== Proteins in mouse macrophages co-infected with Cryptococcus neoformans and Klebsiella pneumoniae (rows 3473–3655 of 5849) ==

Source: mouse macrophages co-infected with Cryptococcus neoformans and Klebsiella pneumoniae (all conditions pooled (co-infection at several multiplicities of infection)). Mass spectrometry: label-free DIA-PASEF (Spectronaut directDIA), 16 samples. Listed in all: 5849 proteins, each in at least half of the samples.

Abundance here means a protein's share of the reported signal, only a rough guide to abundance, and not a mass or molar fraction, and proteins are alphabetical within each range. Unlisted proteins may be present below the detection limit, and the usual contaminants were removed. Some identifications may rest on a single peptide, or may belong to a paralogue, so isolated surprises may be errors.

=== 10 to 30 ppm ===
Mitochondrial potassium channel ATP-binding subunit (Abcb8); Malonate--CoA ligase ACSF3, mitochondrial (Acsf3); Disintegrin and metalloproteinase domain-containing protein 15 (Adam15); Aftiphilin (Aftph); 1-acyl-sn-glycerol-3-phosphate acyltransferase alpha (Agpat1); Proline-rich AKT1 substrate 1 (Akt1s1); Ankyrin repeat domain-containing protein 46 (Ankrd46); Rho GTPase-activating protein 12 (Arhgap12); Rho GDP-dissociation inhibitor 2 (Arhgdib); Arpin (Arpin); ATPase family AAA domain-containing protein 2 (Atad2); Ataxin-2 (Atxn2); Ataxin-3 (Atxn3); Lipid droplet-regulating VLDL assembly factor AUP1 (Aup1); BMP-2-inducible protein kinase (Bmp2k); C5a anaphylatoxin chemotactic receptor 1 (C5ar1); Calpain-2 catalytic subunit (Capn2); Caspase recruitment domain-containing protein 9 (Card9).
Coiled-coil and C2 domain-containing protein 1A (Cc2d1a); Copper chaperone for superoxide dismutase (Ccs); Cell division cycle-associated protein 7 (Cdca7); Cyclin-dependent kinase 12 (Cdk12); Centromere-associated protein E (Cenpe); Small ribosomal subunit protein mS37 (Chchd1); Chromodomain-helicase-DNA-binding protein 7 (Chd7); Creatine kinase M-type (Ckm); Bis(monoacylglycero)phosphate synthase CLN5 (Cln5); Protein CMSS1 (Cmss1); 40S ribosomal protein S30 (CNA07960) from Cryptococcus neoformans; Expressed protein (CNB01760) from Cryptococcus neoformans; 60s ribosomal protein l37a, putative (CNB04930) from Cryptococcus neoformans; Ribosomal protein L37 (CNC00700) from Cryptococcus neoformans; Histone H4 (CNC01610) from Cryptococcus neoformans; Phenylalanine--tRNA ligase beta subunit (CNC03850) from Cryptococcus neoformans; 40S ribosomal protein S17 (CND02960) from Cryptococcus neoformans; Expressed protein (CND04560) from Cryptococcus neoformans.
Alpha-glucosidase, putative (CNF00610) from Cryptococcus neoformans; 60S ribosomal protein L36 (CNG00830) from Cryptococcus neoformans; Phosphoglycerate kinase (CNG02220) from Cryptococcus neoformans; malate dehydrogenase (CNG03100) from Cryptococcus neoformans; Glucose-6-phosphate 1-dehydrogenase (CNG03280) from Cryptococcus neoformans; 40S ribosomal protein S8 (CNG03720) from Cryptococcus neoformans; 60S ribosomal protein L38 (CNH02050) from Cryptococcus neoformans; Succinate dehydrogenase [ubiquinone] flavoprotein subunit, mitochondrial (CNI03270) from Cryptococcus neoformans; Conserved oligomeric Golgi complex subunit 1 (Cog1); COMM domain-containing protein 6 (Commd6); COP9 signalosome complex subunit 5 (Cops5); 2-methoxy-6-polyprenyl-1,4-benzoquinol methylase, mitochondrial (Coq5); Cytochrome c oxidase assembly protein COX11, mitochondrial (Cox11); Cytokine receptor-like factor 3 (Crlf3); Carboxy-terminal domain RNA polymerase II polypeptide A small phosphatase 1 (Ctdsp1); Cytochrome b5 reductase 4 (Cyb5r4); Cytochrome P450 4V2 (Cyp4v2); Triacylglycerol hydrolase DDHD2 (Ddhd2).
Peroxisomal 2,4-dienoyl-CoA reductase [(3E)-enoyl-CoA-producing] (Decr2); DNA replication ATP-dependent helicase/nuclease DNA2 (Dna2); DnaJ homolog subfamily B member 6 (Dnajb6/Dnajb7); D-aminoacyl-tRNA deacylase 1 (Dtd1); Eukaryotic translation initiation factor 2D (Eif2d); ER membrane protein complex subunit 8 (Emc8); Alpha-endosulfine (Ensa); Histone acetyltransferase p300 (Ep300); Exocyst complex component 8 (Exoc8); Protein FAM76B (Fam76b); F-BAR domain only protein 2 (Fcho2); Flt3-interacting zinc finger protein 1 (Fiz1); Flotillin-1 (Flot1); Fragile X messenger ribonucleoprotein 1 (Fmr1); Focadhesin (Focad); Forkhead box protein K2 (Foxk2); Large ribosomal subunit protein mL64 (Gadd45gip1); Glutaryl-CoA dehydrogenase, mitochondrial (Gcdh).
Golgi to ER traffic protein 4 homolog (Get4); Glutamine--fructose-6-phosphate aminotransferase [isomerizing] 1 (Gfpt1); Alanine aminotransferase 2 (Gpt2); HEAT repeat-containing protein 6 (Heatr6); GTPase HRas (Hras); Hyccin (Hycc1); Radiation-inducible immediate-early gene IEX-1 (Ier3); Interferon-related developmental regulator 1 (Ifrd1); Interleukin-1 receptor antagonist protein (Il1rn); Inositol polyphosphate 1-phosphatase (Inpp1); Pre-mRNA-splicing factor ISY1 homolog (Isy1); E3 ubiquitin-protein ligase Itchy (Itch); Inositol 1,4,5-trisphosphate-gated calcium channel ITPR3 (Itpr3); Histone acetyltransferase KAT7 (Kat7); Lysine-specific demethylase 5C (Kdm5c); Kinesin-like protein KIF22 (Kif22); LanC-like protein 2 (Lancl2); Leukocyte receptor cluster member 8 homolog (Leng8).
Galectin-3-binding protein (Lgals3bp); Galectin-8 (Lgals8); Legumain (Lgmn); LIM domain-containing protein 1 (Limd1); ADP-ribose glycohydrolase MACROD1 (Macrod1); Dolichyl-diphosphooligosaccharide--protein glycosyltransferase subunit MAGT1 (Magt1); Mucosa-associated lymphoid tissue lymphoma translocation protein 1 homolog (Malt1); Dual specificity mitogen-activated protein kinase kinase 7 (Map2k7); MAP kinase-activated protein kinase 3 (Mapkapk3); Microtubule-associated protein RP/EB family member 2 (Mapre2); Microtubule-associated protein RP/EB family member 3 (Mapre3); N(6)-adenosine-methyltransferase catalytic subunit METTL3 (Mettl3); Large ribosomal subunit protein uL10m (Mrpl10); Large ribosomal subunit protein bL17m (Mrpl17); Metastasis-associated protein MTA3 (Mta3); Unconventional myosin-VIIa (Myo7a); N-acetylglucosamine-1-phosphodiester alpha-N-acetylglucosaminidase (Nagpa); Protein NEDD1 (Nedd1).
Negative elongation factor A (Nelfa); Nipped-B-like protein (Nipbl); Histone-lysine N-methyltransferase NSD2 (Nsd2); NEDD8 ultimate buster 1 (Nub1); Tudor-interacting repair regulator protein (Nudt16l1); Prolyl 3-hydroxylase OGFOD1 (Ogfod1); Poly(ADP-ribose) glycohydrolase (Parg); Pericentrin (Pcnt); Membrane-associated progesterone receptor component 1 (Pgrmc1); Histone lysine demethylase PHF8 (Phf8); 1-phosphatidylinositol 3-phosphate 5-kinase (Pikfyve); DNA polymerase beta (Polb); DNA polymerase delta subunit 3 (Pold3); Proteasome maturation protein (Pomp); Peptidyl-prolyl cis-trans isomerase E (Ppie); Protein phosphatase 1 regulatory subunit 35 (Ppp1r35); Nuclear inhibitor of protein phosphatase 1 (Ppp1r8); Serine/threonine-protein phosphatase 2A 65 kDa regulatory subunit A beta isoform (Ppp2r1b).
Prolyl-tRNA synthetase associated domain-containing protein 1 (Prorsd1); Protein PRRC1 (Prrc1); Protein PRRC2B (Prrc2b); PH and SEC7 domain-containing protein 4 (Psd4); Proteasome assembly chaperone 4 (Psmg4); Tyrosine-protein phosphatase non-receptor type 2 (Ptpn2); Pumilio homolog 2 (Pum2); Partner of Y14 and mago (Pym1); Ras-related protein Rab-7L1 (Rab29); Ras-related protein Rab-31 (Rab31); Ras-related protein Rab-8A (Rab8a); Rab GTPase-binding effector protein 1 (Rabep1); Retinoblastoma-like protein 1 (Rbl1); RNA-binding protein 4 (Rbm4); Mitochondrial Rho GTPase 2 (Rhot2); Ribonuclease H2 subunit B (Rnaseh2b); E3 ubiquitin-protein ligase RING2 (Rnf2); mRNA-capping enzyme (Rngtt).
Large ribosomal subunit protein eL29 (Rpl29); Large ribosomal subunit protein uL15 (rplO) from Klebsiella pneumoniae; Pseudouridylate synthase RPUSD2 (Rpusd2); Vesicle-trafficking protein SEC22b (Sec22b); SHC-transforming protein 1 (Shc1); Long-chain fatty acid transport protein 4 (Slc27a4); Sodium- and chloride-dependent taurine transporter (Slc6a6); Probable RNA polymerase II nuclear localization protein SLC7A6OS (Slc7a6os); SWI/SNF-related matrix-associated actin-dependent regulator of chromatin subfamily D member 1 (Smarcd1); Single-pass membrane and coiled-coil domain-containing protein 2 (Smco2); Vacuolar-sorting protein SNF8 (Snf8); SPRY domain-containing protein 7 (Spryd7); Serum response factor-binding protein 1 (Srfbp1); STING ER exit protein (Steep1); Stimulator of interferon genes protein (Sting1); Symplekin (Sympk); TBC1 domain family member 17 (Tbc1d17); TBC1 domain family member 22A (Tbc1d22a).
Transducin beta-like protein 2 (Tbl2); Testis-expressed protein 264 homolog (Tex264); Protein THEMIS2 (Themis2); Toll-like receptor 7 (Tlr7); Transmembrane protein 177 (Tmem177); TOX high mobility group box family member 4 (Tox4); Trafficking protein particle complex subunit 11 (Trappc11); E3 ubiquitin-protein ligase TRIM56 (Trim56); Gamma-tubulin complex component 4 (Tubgcp4); Thioredoxin-like protein 4A (Txnl4a); Ubiquitin-associated domain-containing protein 2 (Ubac2); Ubiquitin-conjugating enzyme E2 Q2 (Ube2q2); Ubiquitin conjugation factor E4 A (Ube4a); Ubiquilin-2 (Ubqln2); E3 ubiquitin-protein ligase UBR2 (Ubr2); Ubiquitin carboxyl-terminal hydrolase 25 (Usp25); Ubiquitin carboxyl-terminal hydrolase 45 (Usp45); WD repeat domain phosphoinositide-interacting protein 4 (Wdr45).
DNA repair protein XRCC4 (Xrcc4); Carbohydrate deacetylase (Ydjc); AN1-type zinc finger protein 1 (Zfand1).